MAP65-6 – 65-kDa microtubule-associated protein 6 in Arabidopsis thaliana

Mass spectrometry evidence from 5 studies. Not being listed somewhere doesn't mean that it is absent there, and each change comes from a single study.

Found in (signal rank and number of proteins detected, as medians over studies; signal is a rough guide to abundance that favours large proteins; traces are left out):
* root; no. 2000 of 6200 (2 studies, 1300 to 2700)
* seedling; no. 4600 of 6800 (1 study)

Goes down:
* 72 h white light vs 0 h (etiolated) [whole seedlings of Arabidopsis thaliana Col-0 grown 3 days in the dark]: 2.3x (n=3)
* 96 h white light vs 0 h (etiolated) [whole seedlings of Arabidopsis thaliana Col-0 grown 3 days in the dark]: 3.7x (n=3)
* carbon starvation vs control with carbon, in atg7 knockout [Arabidopsis thaliana plants]: 4.4x (n=4)